## Whole-cell proteome of ancestral Chlamydomonas reinhardtii cultures in replete medium (rows 1–204 of 1841)

The wild-type mt+ strain CC-1690 of the unicellular green alga Chlamydomonas reinhardtii and four clonal isolates derived from it were grown for a week in batch culture in replete COMBO freshwater medium under light, then pelleted and extracted whole. These ancestral cultures were the starting point of a long chemostat evolution experiment in which lines were selected under nitrogen, phosphorus or light limitation or under salt stress.

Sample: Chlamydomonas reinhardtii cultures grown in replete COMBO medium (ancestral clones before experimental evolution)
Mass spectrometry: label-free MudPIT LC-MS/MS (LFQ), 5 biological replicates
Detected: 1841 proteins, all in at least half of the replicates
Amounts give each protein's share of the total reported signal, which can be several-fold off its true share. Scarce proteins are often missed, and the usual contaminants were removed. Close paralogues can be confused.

rbcL, Ribulose bisphosphate carboxylase large chain — 49000 ppm
CHLRE_06g285250v5, Chlorophyll a-b binding protein, chloroplastic — 45000 ppm
atpB, ATP synthase subunit beta, chloroplastic — 42000 ppm
atpA, ATP synthase subunit alpha, chloroplastic — 35000 ppm
CHLRE_06g263450v5, Elongation factor Tu, chloroplastic — 28000 ppm
Cre05.g248450.t1.2 — 26000 ppm
CHLRE_06g258800v5, Pherophorin domain-containing protein — 19000 ppm
GAPA, Glyceraldehyde-3-phosphate dehydrogenase A, chloroplastic — 16000 ppm
PSBP, Oxygen-evolving enhancer protein 2, chloroplastic — 15000 ppm
Cre04.g232104.t1.1 — 13000 ppm
PSAH, Photosystem I reaction center subunit VI, chloroplastic — 13000 ppm
psaA, Photosystem I P700 chlorophyll a apoprotein A1 — 12000 ppm
PSAF, Photosystem I reaction center subunit III, chloroplastic — 11000 ppm
psaD, Photosystem I reaction center subunit II, chloroplastic — 11000 ppm
CHLRE_10g436550v5, Uncharacterized protein — 11000 ppm
petA, Cytochrome f — 11000 ppm
ALDCHL, Fructose-bisphosphate aldolase 1, chloroplastic — 10000 ppm
CHLRE_02g114600v5, Peroxiredoxin — 10000 ppm
Cre12.g548400.t1.2 — 10000 ppm
TUBB1, Tubulin beta-1/beta-2 chain — 8600 ppm
CHLRE_01g005150v5, Aminotransferase class V domain-containing protein — 8000 ppm
CHLRE_11g467770v5, Phosphoglycerate kinase — 8000 ppm
CHLRE_04g223300v5, Uncharacterized protein — 7700 ppm
CHLRE_11g476750v5, Ferredoxin--NADP reductase, chloroplastic — 7600 ppm
CHLRE_12g483950v5, Malate dehydrogenase — 7300 ppm
PSAK, Photosystem I reaction center subunit psaK, chloroplastic — 7300 ppm
CHLRE_05g241950v5, Uncharacterized protein — 7200 ppm
CHLRE_02g080200v5, transketolase — 7100 ppm
psbD, Photosystem II D2 protein — 7100 ppm
Cre06.g307500.t1.1 — 6900 ppm
CHLRE_03g204250v5, Adenosylhomocysteinase — 6900 ppm
CHLRE_03g185550v5, Sedoheptulose-1,7-bisphosphatase, chloroplastic — 6800 ppm
Cre06.g272650.t1.2 — 6700 ppm
ATP2, ATP synthase subunit beta, mitochondrial — 6400 ppm
psbC, Photosystem II CP43 reaction center protein — 6100 ppm
CHLRE_12g546600v5, Uncharacterized protein — 6100 ppm
CHLRE_09g396213v5, Uncharacterized protein — 6100 ppm
ABT, ADP,ATP carrier protein — 5600 ppm
Lhcb4, Chlorophyll a-b binding protein CP29 — 5500 ppm
Cre02.g116750.t2.1 — 5300 ppm
Cre16.g673650.t1.1 — 5300 ppm
PSBQ, Oxygen-evolving enhancer protein 3, chloroplastic — 4900 ppm
psbB, Photosystem II CP47 reaction center protein — 4700 ppm
Cre04.g229300.t1.1 — 4600 ppm
ATPC, ATP synthase gamma chain, chloroplastic — 4500 ppm
CHLRE_12g516200v5, Elongation factor Tu, chloroplastic — 4500 ppm
CHLRE_06g250100v5, Uncharacterized protein — 4400 ppm
tufA, Elongation factor Tu, chloroplastic — 4200 ppm
CHLRE_09g394200v5, FAS1 domain-containing protein — 4200 ppm
CHLRE_07g344950v5, Chlorophyll a-b binding protein, chloroplastic — 4100 ppm
CHLRE_08g358580v5, Carbamoyl phosphate synthase arginine-specific large chain, chloroplastic — 4000 ppm
CHLRE_16g672650v5, Mitochondrial substrate carrier protein — 4000 ppm
PRKA, Phosphoribulokinase, chloroplastic — 4000 ppm
psaB, Photosystem I P700 chlorophyll a apoprotein A2 — 3800 ppm
Cre10.g452800.t1.2 — 3800 ppm
psbA, Photosystem II protein D1 — 3700 ppm
Cre16.g664550.t1.2 — 3700 ppm
CHLRE_12g485800v5, AAA+ ATPase domain-containing protein — 3600 ppm
CHLRE_12g513200v5, phosphopyruvate hydratase — 3600 ppm
PETE, Plastocyanin, chloroplastic — 3500 ppm
TUBA1, Tubulin alpha-1 chain — 3400 ppm
CHLRE_01g044800v5, formate C-acetyltransferase — 3400 ppm
Cre02.g082500.t1.1 — 3400 ppm
METM, S-adenosylmethionine synthase — 3300 ppm
CHLRE_12g534800v5, Glycine cleavage system P protein — 3200 ppm
CHLRE_13g591200v5, Histone H2B — 3100 ppm
CHLRE_01g002500v5, Uncharacterized protein — 3100 ppm
CHLRE_03g189800v5, peptidylprolyl isomerase — 3000 ppm
CHLRE_03g158900v5, Dihydrolipoamide acetyltransferase component of pyruvate dehydrogenase complex — 2900 ppm
CHLRE_07g325736v5, Plastid lipid-associated protein/fibrillin conserved domain-containing protein — 2800 ppm
CHLRE_07g344400v5, Phosphoglycerate dehydrogenase — 2800 ppm
Cre08.g367500.t1.1 — 2800 ppm
CHLRE_03g180750v5, 5-methyltetrahydropteroyltriglutamate--homocysteine S-methyltransferase — 2700 ppm
CHLRE_06g269050v5, NAD(P)-binding domain-containing protein — 2600 ppm
CHLRE_09g415550v5, Uncharacterized protein — 2500 ppm
CHLRE_12g528000v5, CBS domain-containing protein — 2400 ppm
RBCS2, Ribulose bisphosphate carboxylase small subunit, chloroplastic 2 — 2400 ppm
CHLRE_17g720050v5, AAA+ ATPase domain-containing protein — 2300 ppm
Cre10.g436050.t1.2 — 2100 ppm
CHLRE_08g372100v5, Uncharacterized protein — 2100 ppm
CHLRE_12g497300v5, Rhodanese domain-containing protein — 2000 ppm
ATPF2, ATP synthase subunit b', chloroplastic — 2000 ppm
CHLRE_01g000350v5, FAD-binding FR-type domain-containing protein — 1900 ppm
Cre03.g156900.t1.2 — 1900 ppm
CHLRE_09g392350v5, RRM domain-containing protein — 1900 ppm
CHLRE_09g415400v5, Uncharacterized protein — 1900 ppm
CHLRE_08g359350v5, Biotin carboxylase — 1900 ppm
Cre16.g687900.t1.2 — 1900 ppm
CHLRE_10g461050v5, H(+)-transporting two-sector ATPase — 1900 ppm
CHLRE_09g397697v5, Large ribosomal subunit protein uL4 C-terminal domain-containing protein — 1800 ppm
CHLRE_02g076350v5, Vacuolar proton pump subunit B — 1800 ppm
Cre06.g283050.t1.2 — 1700 ppm
CHLRE_01g039250v5, Small ribosomal subunit protein uS5 — 1700 ppm
CHLRE_03g193750v5, Aminomethyltransferase — 1600 ppm
CHLRE_03g172000v5, 3-oxoacyl-[acyl-carrier-protein] reductase — 1600 ppm
CHLRE_06g256250v5, Maintenance of Photosystem II under High light 2 C-terminal domain-containing protein — 1600 ppm
Cre09.g410700.t1.2 — 1600 ppm
psaC, Photosystem I iron-sulfur center — 1600 ppm
CHLRE_05g233900v5, Plant heme peroxidase family profile domain-containing protein — 1600 ppm
Cre06.g257601.t1.2 — 1500 ppm
Cre10.g425900.t1.2 — 1500 ppm
CHLRE_02g080600v5, Uncharacterized protein — 1500 ppm
CHLRE_06g290950v5, Small ribosomal subunit protein uS7 domain-containing protein — 1500 ppm
CHLRE_01g047750v5, 60S ribosomal protein L18a — 1500 ppm
CHLRE_12g508750v5, Chlorophyll a-b binding protein, chloroplastic — 1500 ppm
Cre03.g194850.t1.2 — 1400 ppm
ATPD, ATP synthase delta chain, chloroplastic — 1400 ppm
H4-I, Histone H4 — 1400 ppm
PSAG, Photosystem I reaction center subunit V, chloroplastic — 1400 ppm
CHLRE_13g567700v5, Histone H2A — 1400 ppm
CHLRE_13g581650v5, Uncharacterized protein — 1400 ppm
CHLRE_13g567950v5, Glucose-1-phosphate adenylyltransferase — 1300 ppm
CHLRE_02g076250v5, Elongation factor G, chloroplastic — 1300 ppm
atpF, ATP synthase subunit b, chloroplastic — 1300 ppm
CHLRE_01g031100v5, PDZ domain-containing protein — 1300 ppm
CHLRE_01g042750v5, Aconitate hydratase, mitochondrial — 1300 ppm
CHLRE_17g723650v5, acetyl-CoA C-acyltransferase — 1300 ppm
CHLRE_09g393543v5, Uncharacterized protein — 1200 ppm
CHLRE_17g734500v5, Uncharacterized protein — 1200 ppm
CHLRE_10g451950v5, Aminotransferase class I/classII large domain-containing protein — 1200 ppm
PETs, Polyprotein of EF-Ts, chloroplastic — 1200 ppm
CHLRE_14g630100v5, 60S ribosomal protein L13 — 1200 ppm
GP1, Vegetative cell wall protein gp1 — 1200 ppm
CHLRE_01g011000v5, Uncharacterized protein — 1200 ppm
CHLRE_02g081250v5, Uncharacterized protein — 1200 ppm
CHLRE_06g288700v5, D-lactate dehydrogenase (cytochrome) — 1200 ppm
atpE, ATP synthase epsilon chain, chloroplastic — 1200 ppm
CHLRE_13g583550v5, Chloroplast vesicle-inducing protein in plastids 1 — 1200 ppm
CHLRE_09g388200v5, Uncharacterized protein — 1100 ppm
CHLRE_14g621650v5, Malonyl-CoA:ACP transacylase (MAT) domain-containing protein — 1100 ppm
CHLRE_01g016514v5, Dihydrolipoyl dehydrogenase — 1100 ppm
ch3-II, Histone H3 type 2 — 1100 ppm
CHLRE_11g467617v5, Uncharacterized protein — 1100 ppm
P52908, 14-3-3-like protein — 1100 ppm
PSAE, Photosystem I reaction center subunit IV, chloroplastic — 1100 ppm
CHLRE_06g294650v5, alanine--glyoxylate transaminase — 1100 ppm
CHLRE_06g295450v5, Uncharacterized protein — 1100 ppm
Cre10.g452050.t1.2 — 1100 ppm
CHLRE_09g415950v5, Large ribosomal subunit protein uL6 alpha-beta domain-containing protein — 1100 ppm
CHLRE_06g298650v5, RNA helicase — 1000 ppm
CHLRE_01g013700v5, Uncharacterized protein — 1000 ppm
CHLRE_04g222800v5, LciD — 1000 ppm
Cre02.g088200.t1.2 — 1000 ppm
CHLRE_02g088900v5, Ribosomal protein — 1000 ppm
CHLRE_09g416050v5, argininosuccinate synthase — 990 ppm
Cre01.g066917.t1.1 — 980 ppm
CHLRE_06g306300v5, Mg-protoporphyrin IX chelatase — 980 ppm
CHLRE_07g349200v5, Uncharacterized protein — 980 ppm
CHLRE_18g749847v5, Dihydrolipoyl dehydrogenase — 950 ppm
CHLRE_11g467723v5, 3-oxoacyl-[acyl-carrier-protein] synthase — 940 ppm
CHLREDRAFT_126059, Small ribosomal subunit protein uS2 — 930 ppm
CHLRE_16g659950v5, Uncharacterized protein — 920 ppm
rpl2, Large ribosomal subunit protein uL2c — 920 ppm
CHLRE_12g535851v5, Uncharacterized protein — 910 ppm
CHLRE_13g566650v5, Long-chain-fatty-acid--CoA ligase — 900 ppm
Cre12.g483700.t2.1 — 890 ppm
CHLRE_12g514050v5, glutamate synthase (ferredoxin) — 890 ppm
CHLRE_02g101400v5, Clathrin heavy chain — 880 ppm
CHLRE_07g325734v5, Nucleoside diphosphate kinase — 880 ppm
CHLRE_16g675550v5, peptidylprolyl isomerase — 880 ppm
CHLRE_06g294950v5, Uncharacterized protein — 870 ppm
CHLRE_01g002300v5, Peptidyl-prolyl cis-trans isomerase — 870 ppm
Cre16.g691850.t1.2 — 860 ppm
CHLRE_14g630847v5, Uncharacterized protein — 860 ppm
CHLRE_04g222700v5, Elongation factor 3 — 860 ppm
CHLRE_05g242400v5, Uncharacterized protein — 860 ppm
CHLRE_02g077750v5, Flagellar associated protein — 850 ppm
CHLRE_01g007950v5, Cytochrome P450 — 850 ppm
CHLRE_12g509050v5, PsbP C-terminal domain-containing protein — 830 ppm
CHLRE_17g721500v5, Starch synthase, chloroplastic/amyloplastic — 820 ppm
CHLRE_03g198850v5, PsbP C-terminal domain-containing protein — 820 ppm
Cre11.g467573.t1.1 — 800 ppm
CHLRE_06g263250v5, Uncharacterized protein — 800 ppm
CHLRE_12g498900v5, 40S ribosomal protein S7 — 800 ppm
CHLRE_14g612450v5, Large ribosomal subunit protein uL15/eL18 domain-containing protein — 800 ppm
CHLRE_09g389689v5, aspartate-semialdehyde dehydrogenase — 790 ppm
CHLRE_07g339150v5, Uncharacterized protein — 790 ppm
CHLRE_13g604650v5, Peptidase M24 domain-containing protein — 790 ppm
Cre03.g188250.t1.2 — 790 ppm
Cre13.g565800.t1.2 — 770 ppm
CHLRE_09g400650v5, 40S ribosomal protein S6 — 770 ppm
CHLRE_12g535950v5, Uncharacterized protein — 770 ppm
Cre06.g278213.t1.1 — 770 ppm
CHLRE_01g020918v5, Peptidase M16C associated domain-containing protein — 760 ppm
CHLRE_16g663900v5, Porphobilinogen deaminase, chloroplastic — 750 ppm
CHLRE_13g573351v5, Small ribosomal subunit protein uS9c — 750 ppm
CHLRE_13g577100v5, Acyl carrier protein — 750 ppm
CHLRE_05g243800v5, Uncharacterized protein — 740 ppm
CHLRE_02g143250v5, Isopropylmalate dehydrogenase-like domain-containing protein — 740 ppm
CHLRE_06g272950v5, Uncharacterized protein — 730 ppm
CHLRE_12g494050v5, Large ribosomal subunit protein uL6 alpha-beta domain-containing protein — 720 ppm
CHLRE_07g340200v5, Uncharacterized protein — 720 ppm
CHLRE_02g106600v5, Small ribosomal subunit protein eS19 — 710 ppm
P53498, Actin — 710 ppm
CHLRE_09g417150v5, Catalase — 700 ppm
rps3, Small ribosomal subunit protein uS3c — 700 ppm
CHLRE_16g650550v5, Nucleoside diphosphate kinase — 700 ppm
CHLRE_11g468550v5, V-type proton ATPase subunit G — 700 ppm
CHLRE_12g530650v5, Glutamine synthetase — 690 ppm
CHLRE_17g701200v5, Large ribosomal subunit protein eL14 domain-containing protein — 690 ppm
CHLRE_01g007700v5, Cytosol aminopeptidase domain-containing protein — 690 ppm
Cre10.g459200.t1.2 — 690 ppm
CHLRE_06g278185v5, UDP-glucose 6-dehydrogenase — 690 ppm
CHLRE_08g358526v5, ADP,ATP carrier protein — 680 ppm

Photosynthesis dominates the top of the list: the Rubisco large subunit, light-harvesting chlorophyll a-b binding proteins, chloroplast ATP synthase subunits and photosystem I and II reaction-centre proteins. Calvin-Benson cycle enzymes such as chloroplast glyceraldehyde-3-phosphate dehydrogenase, fructose-bisphosphate aldolase, sedoheptulose-1,7-bisphosphatase, phosphoglycerate kinase and transketolase are also prominent. A pherophorin, one of the glycoproteins of the algal cell wall, ranks high as well, and many abundant entries are still uncharacterized gene models. The five replicates are the original strain population and four clones isolated from it, so they share a single genetic background.